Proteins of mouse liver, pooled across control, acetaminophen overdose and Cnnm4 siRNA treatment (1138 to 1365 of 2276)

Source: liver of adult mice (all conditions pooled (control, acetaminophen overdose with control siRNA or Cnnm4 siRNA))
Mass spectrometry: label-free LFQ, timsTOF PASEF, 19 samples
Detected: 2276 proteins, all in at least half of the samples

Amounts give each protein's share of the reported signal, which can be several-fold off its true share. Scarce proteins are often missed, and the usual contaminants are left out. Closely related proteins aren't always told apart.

Gene,Accession,Name,Share (%),Detected in
Ndufs4,Q9CXZ1,"NADH dehydrogenase [ubiquinone] iron-sulfur protein 4, mitochondrial",0.013,19/19
Nherf1,P70441,Na(+)/H(+) exchange regulatory cofactor NHE-RF1,0.013,18/19
Samhd1,Q60710,Deoxynucleoside triphosphate triphosphohydrolase SAMHD1,0.013,19/19
Eif2a,Q8BJW6,Eukaryotic translation initiation factor 2A,0.013,18/19
Coq10b,Q3THF9,"Coenzyme Q-binding protein COQ10 homolog B, mitochondrial",0.013,13/19
Tmem33,Q9CR67,Transmembrane protein 33,0.013,17/19
Glb1,P23780,Beta-galactosidase,0.013,19/19
Dpp3,Q99KK7,Dipeptidyl peptidase 3,0.013,19/19
Sec23ip,Q6NZC7,SEC23-interacting protein,0.013,18/19
Bcap31,Q61335,B-cell receptor-associated protein 31,0.013,18/19
Scamp3,O35609,Secretory carrier-associated membrane protein 3,0.013,19/19
Prkcsh,O08795,Glucosidase 2 subunit beta,0.013,18/19
Bsg,P18572,Basigin,0.013,18/19
Mrc1,Q61830,Macrophage mannose receptor 1,0.013,18/19
Pafah1b2,Q61206,Platelet-activating factor acetylhydrolase IB subunit alpha2,0.013,18/19
Gcsh,Q91WK5,"Glycine cleavage system H protein, mitochondrial",0.013,15/19
Casp6,O08738,Caspase-6,0.013,19/19
Des,P31001,Desmin,0.013,18/19
Sec13,Q9D1M0,Protein SEC13 homolog,0.013,18/19
Gpam,Q61586,"Glycerol-3-phosphate acyltransferase 1, mitochondrial",0.013,19/19
Gne,Q91WG8,Bifunctional UDP-N-acetylglucosamine 2-epimerase/N-acetylmannosamine kinase,0.013,19/19
Dkc1,Q9ESX5,H/ACA ribonucleoprotein complex subunit DKC1,0.013,19/19
Pdcd6ip,Q9WU78,Programmed cell death 6-interacting protein,0.013,19/19
Pctp,P53808,Phosphatidylcholine transfer protein,0.013,19/19
Paics,Q9DCL9,Bifunctional phosphoribosylaminoimidazole carboxylase/phosphoribosylaminoimidazole succinocarboxamide synthetase,0.013,18/19
Rmdn1,Q9DCV4,Regulator of microtubule dynamics protein 1,0.013,18/19
Ap2m1,P84091,AP-2 complex subunit mu,0.013,18/19
Cops4,O88544,COP9 signalosome complex subunit 4,0.013,19/19
Cfb,P04186,Complement factor B,0.013,18/19
Eloc,P83940,Elongin-C,0.013,19/19
Epb41l2,O70318,Band 4.1-like protein 2,0.013,17/19
Asgr2,P24721,Asialoglycoprotein receptor 2,0.013,18/19
Enpep,P16406,Glutamyl aminopeptidase,0.013,18/19
Ufl1,Q8CCJ3,E3 UFM1-protein ligase 1,0.013,19/19
Anp32a,O35381,Acidic leucine-rich nuclear phosphoprotein 32 family member A,0.013,19/19
Nckap1,P28660,Nck-associated protein 1,0.013,18/19
Alyref/Alyref2,O08583,THO complex subunit 4,0.012,19/19
Amt,Q8CFA2,"Aminomethyltransferase, mitochondrial",0.012,18/19
Snx5,Q9D8U8,Sorting nexin-5,0.012,19/19
Pon3,Q62087,Serum paraoxonase/lactonase 3,0.012,18/19
Cpq,Q9WVJ3,Carboxypeptidase Q,0.012,18/19
Opa1,P58281,"Dynamin-like GTPase OPA1, mitochondrial",0.012,18/19
Scarb1,Q61009,Scavenger receptor class B member 1,0.012,19/19
Acp6,Q8BP40,Lysophosphatidic acid phosphatase type 6,0.012,18/19
Nono,Q99K48,Non-POU domain-containing octamer-binding protein,0.012,17/19
Cnn3,Q9DAW9,Calponin-3,0.012,19/19
Tmem254,P0DN89,Transmembrane protein 254,0.012,17/19
Serpina3m,Q03734,Serine protease inhibitor A3M,0.012,19/19
Serpina1b,P22599,Alpha-1-antitrypsin 1-2,0.012,19/19
Fdx1,P46656,"Adrenodoxin, mitochondrial",0.012,17/19
Atp2b4/Atp2b1,Q6Q477,Plasma membrane calcium-transporting ATPase 4,0.012,13/19
Akr1b1,P45376,Aldo-keto reductase family 1 member B1,0.012,18/19
Etf1,Q8BWY3,Eukaryotic peptide chain release factor subunit 1,0.012,19/19
Gda,Q9R111,Guanine deaminase,0.012,19/19
Farsa,Q8C0C7,Phenylalanine--tRNA ligase alpha subunit,0.012,19/19
Dsg2,O55111,Desmoglein-2,0.012,17/19
Set,Q9EQU5,Protein SET,0.012,18/19
Tpm4,Q6IRU2,Tropomyosin alpha-4 chain,0.012,18/19
Sec11a,Q9R0P6,Signal peptidase complex catalytic subunit SEC11A,0.012,18/19
Rab7a,P51150,Ras-related protein Rab-7a,0.012,19/19
Tubb1,A2AQ07,Tubulin beta-1 chain,0.012,16/19
Ppp1cb,P62141,Serine/threonine-protein phosphatase PP1-beta catalytic subunit,0.012,18/19
H1-5,P43276,Histone H1.5,0.012,17/19
Ppp2cb/Ppp2ca,P62715,Serine/threonine-protein phosphatase 2A catalytic subunit beta isoform,0.012,18/19
Pmpca,Q9DC61,Mitochondrial-processing peptidase subunit alpha,0.012,18/19
Urod,P70697,Uroporphyrinogen decarboxylase,0.012,19/19
Rtcb,Q99LF4,RNA-splicing ligase RtcB homolog,0.012,19/19
Rab5b,P61021,Ras-related protein Rab-5B,0.012,18/19
Ddx17,Q501J6,Probable ATP-dependent RNA helicase DDX17,0.012,18/19
Emc2,Q9CRD2,ER membrane protein complex subunit 2,0.012,16/19
Prpf19,Q99KP6,Pre-mRNA-processing factor 19,0.012,18/19
Nucb1,Q02819,Nucleobindin-1,0.012,19/19
Dglucy,Q8BH86,"D-glutamate cyclase, mitochondrial",0.012,18/19
Plpbp,Q9Z2Y8,Pyridoxal phosphate homeostasis protein,0.012,18/19
Fkbp3,Q62446,Peptidyl-prolyl cis-trans isomerase FKBP3,0.012,17/19
Poldip2,Q91VA6,Polymerase delta-interacting protein 2,0.012,19/19
Ptma,P26350,Prothymosin alpha,0.012,13/19
Calu,O35887,Calumenin,0.012,18/19
Rab2a/Rab2b,P53994,Ras-related protein Rab-2A,0.012,19/19
Lars1,Q8BMJ2,"Leucine--tRNA ligase, cytoplasmic",0.012,19/19
Samd9l,Q69Z37,Sterile alpha motif domain-containing protein 9-like,0.012,13/19
Srp54,P14576,Signal recognition particle subunit SRP54,0.012,18/19
Pdcd6,P12815,Programmed cell death protein 6,0.011,19/19
Dnajb11,Q99KV1,DnaJ homolog subfamily B member 11,0.011,19/19
Tm7sf2,Q71KT5,Delta(14)-sterol reductase TM7SF2,0.011,15/19
Ruvbl1,P60122,RuvB-like 1,0.011,18/19
Ddc,O88533,Aromatic-L-amino-acid decarboxylase,0.011,19/19
Ufc1,Q9CR09,Ubiquitin-fold modifier-conjugating enzyme 1,0.011,18/19
Umps,P13439,Uridine 5'-monophosphate synthase,0.011,17/19
Pon2,Q62086,Serum paraoxonase/arylesterase 2,0.011,19/19
Ndufb3,Q9CQZ6,NADH dehydrogenase [ubiquinone] 1 beta subcomplex subunit 3,0.011,18/19
Sacm1l,Q9EP69,Phosphatidylinositol-3-phosphatase SAC1,0.011,18/19
Cmah,Q61419,Cytidine monophosphate-N-acetylneuraminic acid hydroxylase,0.011,18/19
Mug2,P28666,Murinoglobulin-2,0.011,18/19
Inhca,Q9DBD0,Inhibitor of carbonic anhydrase,0.011,17/19
Creld2,Q9CYA0,Protein disulfide isomerase Creld2,0.011,18/19
Micos13,Q8R404,MICOS complex subunit MIC13,0.011,16/19
Q9CYS6,Q9CYS6,Uncharacterized protein C2orf72 homolog,0.011,19/19
Azgp1,Q64726,Zinc-alpha-2-glycoprotein,0.011,18/19
Clptm1,Q8VBZ3,Putative lipid scramblase CLPTM1,0.011,18/19
Lima1,Q9ERG0,LIM domain and actin-binding protein 1,0.011,18/19
Tpd52l2,Q9CYZ2,Tumor protein D54,0.011,19/19
Urad,Q283N4,2-oxo-4-hydroxy-4-carboxy-5-ureidoimidazoline decarboxylase,0.011,19/19
Bag3,Q9JLV1,BAG family molecular chaperone regulator 3,0.011,17/19
Rpl22,P67984,Large ribosomal subunit protein eL22,0.011,16/19
C8a,Q8K182,Complement component C8 alpha chain,0.011,19/19
Rad23b,P54728,UV excision repair protein RAD23 homolog B,0.011,17/19
Nnmt,O55239,Nicotinamide N-methyltransferase,0.011,18/19
Eps15,P42567,Epidermal growth factor receptor substrate 15,0.011,18/19
Synj2bp,Q9D6K5,Synaptojanin-2-binding protein,0.011,19/19
Akr1c18,Q8K023,Aldo-keto reductase family 1 member C18,0.011,17/19
Tmem214,Q8BM55,Transmembrane protein 214,0.011,19/19
Npepps,Q11011,Puromycin-sensitive aminopeptidase,0.011,18/19
RTRAF,Q9CQE8,"RNA transcription, translation and transport factor protein",0.011,17/19
Eif3i,Q9QZD9,Eukaryotic translation initiation factor 3 subunit I,0.011,19/19
Cpped1,Q8BFS6,Serine/threonine-protein phosphatase CPPED1,0.011,17/19
Eif3c,Q8R1B4,Eukaryotic translation initiation factor 3 subunit C,0.011,18/19
Ppid,Q9CR16,Peptidyl-prolyl cis-trans isomerase D,0.011,17/19
Nfs1,Q9Z1J3,Cysteine desulfurase,0.011,16/19
Hsd17b7,O88736,3-keto-steroid reductase/17-beta-hydroxysteroid dehydrogenase 7,0.011,19/19
H1-0,P10922,Histone H1.0,0.011,16/19
Ssbp1,Q9CYR0,"Single-stranded DNA-binding protein, mitochondrial",0.011,17/19
H1-2,P15864,Histone H1.2,0.011,11/19
Slc25a25,A2ASZ8,Mitochondrial adenyl nucleotide antiporter SLC25A25,0.011,17/19
Cnpy2,Q9QXT0,Protein canopy homolog 2,0.011,18/19
Emilin3,P59900,EMILIN-3,0.011,13/19
Acss2,Q9QXG4,"Acetyl-coenzyme A synthetase, cytoplasmic",0.011,18/19
Tagln2,Q9WVA4,Transgelin-2,0.011,18/19
Tm9sf4,Q8BH24,Transmembrane 9 superfamily member 4,0.011,18/19
Mrrf,Q9D6S7,"Ribosome-recycling factor, mitochondrial",0.011,16/19
Cpne1,Q8C166,Copine-1,0.011,18/19
Ddx6,P54823,Probable ATP-dependent RNA helicase DDX6,0.011,18/19
Hsph1,Q61699,Heat shock protein 105 kDa,0.011,18/19
Cul4a,Q3TCH7,Cullin-4A,0.011,17/19
Tfrc,Q62351,Transferrin receptor protein 1,0.011,18/19
Thnsl2,Q80W22,Threonine synthase-like 2,0.011,19/19
Cd38,P56528,ADP-ribosyl cyclase/cyclic ADP-ribose hydrolase 1,0.011,18/19
Adsl,P54822,Adenylosuccinate lyase,0.011,18/19
Nsdhl,Q9R1J0,"Sterol-4-alpha-carboxylate 3-dehydrogenase, decarboxylating",0.011,18/19
Lpp,Q8BFW7,Lipoma-preferred partner homolog,0.011,17/19
Dcps,Q9DAR7,m7GpppX diphosphatase,0.011,18/19
Abca6,Q8K441,ATP-binding cassette sub-family A member 6,0.01,19/19
Ppm1a,P49443,Protein phosphatase 1A,0.01,18/19
Ugt1a9,Q62452,UDP-glucuronosyltransferase 1A9,0.01,18/19
Acss3,Q14DH7,"Acyl-CoA synthetase short-chain family member 3, mitochondrial",0.01,19/19
Kdelr1/Kdelr2,Q99JH8,ER lumen protein-retaining receptor 1,0.01,18/19
Ddx21,Q9JIK5,Nucleolar RNA helicase 2,0.01,19/19
Emc1,Q8C7X2,ER membrane protein complex subunit 1,0.01,19/19
Gmps,Q3THK7,GMP synthase [glutamine-hydrolyzing],0.01,19/19
Rdh16,O54909,Retinol dehydrogenase 16,0.01,16/19
Ahsa1,Q8BK64,Activator of 90 kDa heat shock protein ATPase homolog 1,0.01,19/19
Anxa1,P10107,Annexin A1,0.01,18/19
Gmppb,Q8BTZ7,Mannose-1-phosphate guanylyltransferase catalytic subunit beta,0.01,18/19
G6pdx,Q00612,Glucose-6-phosphate 1-dehydrogenase X,0.01,18/19
Pdzk1,Q9JIL4,Na(+)/H(+) exchange regulatory cofactor NHE-RF3,0.01,18/19
Rbbp4,Q60972,Histone-binding protein RBBP4,0.01,18/19
Vwa5a,Q99KC8,von Willebrand factor A domain-containing protein 5A,0.01,18/19
Zmpste24,Q80W54,CAAX prenyl protease 1 homolog,0.01,19/19
Gchfr,P99025,GTP cyclohydrolase 1 feedback regulatory protein,0.01,19/19
Dmd,P11531,Dystrophin,0.01,15/19
Hnrnph2,P70333,Heterogeneous nuclear ribonucleoprotein H2,0.01,18/19
Fahd2a,Q3TC72,"Oxaloacetate tautomerase Fahd2a, mitochondrial",0.01,18/19
Gba1,P17439,Lysosomal acid glucosylceramidase,0.01,19/19
Tuba1b,P05213,Tubulin alpha-1B chain,0.01,18/19
Pex5,O09012,Peroxisomal targeting signal 1 receptor,0.01,19/19
Ces1e,Q64176,Carboxylesterase 1E,0.01,18/19
G3bp2,P97379,Ras GTPase-activating protein-binding protein 2,0.01,17/19
Ilk,O55222,Scaffold protein ILK,0.01,19/19
Ywhah,P68510,14-3-3 protein eta,0.01,17/19
Rtn3,Q9ES97,Reticulon-3,0.01,14/19
Mia3,Q8BI84,Transport and Golgi organization protein 1 homolog,0.01,17/19
Rab9a,Q9R0M6,Ras-related protein Rab-9A,0.01,18/19
Rps12,P63323,Small ribosomal subunit protein eS12,0.01,18/19
Gfm1,Q8K0D5,"Elongation factor G, mitochondrial",0.01,19/19
Cluh,Q5SW19,Clustered mitochondria protein homolog,0.01,19/19
Mat2a,Q3THS6,S-adenosylmethionine synthase isoform type-2,0.01,16/19
Hspb1,P14602,Heat shock protein beta-1,0.01,17/19
Mapre1,Q61166,Microtubule-associated protein RP/EB family member 1,0.01,18/19
Tdo2,P48776,"Tryptophan 2,3-dioxygenase",0.01,18/19
Idi1,P58044,Isopentenyl-diphosphate Delta-isomerase 1,0.0099,19/19
Ipo5,Q8BKC5,Importin-5,0.0099,19/19
Ggact,Q923B0,Gamma-glutamylaminecyclotransferase,0.0099,18/19
Apex1,P28352,DNA repair nuclease/redox regulator APEX1,0.0099,19/19
Atp6v0d1,P51863,V-type proton ATPase subunit d 1,0.0099,18/19
Ppm1f,Q8CGA0,Protein phosphatase 1F,0.0099,18/19
Gck,P52792,Hexokinase-4,0.0099,18/19
Itih3,Q61704,Inter-alpha-trypsin inhibitor heavy chain H3,0.0099,18/19
Ap1m1,P35585,AP-1 complex subunit mu-1,0.0098,18/19
Kif5b,Q61768,Kinesin-1 heavy chain,0.0098,17/19
Vat1,Q62465,Synaptic vesicle membrane protein VAT-1 homolog,0.0098,19/19
Dhx15,O35286,ATP-dependent RNA helicase DHX15,0.0098,18/19
Dctn2,Q99KJ8,Dynactin subunit 2,0.0098,18/19
Acp5,Q05117,Tartrate-resistant acid phosphatase type 5,0.0098,18/19
Acsf3,Q3URE1,"Malonate--CoA ligase ACSF3, mitochondrial",0.0098,17/19
Stt3b,Q3TDQ1,Dolichyl-diphosphooligosaccharide--protein glycosyltransferase subunit STT3B,0.0097,17/19
Ighg/Ighg2a,P01864,Ig gamma-2A chain C region secreted form,0.0097,14/19
Myg1,Q9JK81,MYG1 exonuclease,0.0097,19/19
Bag6,Q9Z1R2,Large proline-rich protein BAG6,0.0097,18/19
Eif3g,Q9Z1D1,Eukaryotic translation initiation factor 3 subunit G,0.0097,18/19
Bcl2l13,P59017,Bcl-2-like protein 13,0.0097,18/19
Lmnb1,P14733,Lamin-B1,0.0097,17/19
Abce1,P61222,ATP-binding cassette sub-family E member 1,0.0097,19/19
Nat8f2,Q8CHQ9,N-acetyltransferase family 8 member 2,0.0097,15/19
Nedd4,P46935,E3 ubiquitin-protein ligase NEDD4,0.0097,18/19
Prrc1,Q3UPH1,Protein PRRC1,0.0095,19/19
Flad1,Q8R123,FAD synthase,0.0095,18/19
Aspg,A0JNU3,60 kDa lysophospholipase,0.0095,19/19
Sephs1,Q8BH69,"Selenide, water dikinase 1",0.0095,18/19
Tmem256,Q5F285,Transmembrane protein 256,0.0094,18/19
Rab8a,P55258,Ras-related protein Rab-8A,0.0094,19/19
Ggcx,Q9QYC7,Vitamin K-dependent gamma-carboxylase,0.0094,19/19
Rpl6,P47911,Large ribosomal subunit protein eL6,0.0094,18/19
Blvra,Q9CY64,Biliverdin reductase A,0.0094,19/19
Prpf8,Q99PV0,Pre-mRNA-processing-splicing factor 8,0.0094,18/19
Lsr,Q99KG5,Lipolysis-stimulated lipoprotein receptor,0.0094,17/19
Apoo,Q9DCZ4,MICOS complex subunit Mic26,0.0094,16/19
Dnm2,P39054,Dynamin-2,0.0094,19/19
Gphn,Q8BUV3,Gephyrin,0.0093,19/19
Adrm1,Q9JKV1,Proteasomal ubiquitin receptor ADRM1,0.0093,18/19
Cdh2,P15116,Cadherin-2,0.0093,18/19
Tor1aip1,Q921T2,Torsin-1A-interacting protein 1,0.0093,18/19
Ubxn1,Q922Y1,UBX domain-containing protein 1,0.0093,17/19
Eif2s2,Q99L45,Eukaryotic translation initiation factor 2 subunit 2,0.0093,19/19
Mrps35,Q8BJZ4,Small ribosomal subunit protein mS35,0.0093,18/19
Xpo7,Q9EPK7,Exportin-7,0.0093,18/19
Rab18,P35293,Ras-related protein Rab-18,0.0093,18/19
Iigp1,Q9QZ85,Interferon-inducible GTPase 1,0.0093,19/19
Gstm7,Q80W21,Glutathione S-transferase Mu 7,0.0093,15/19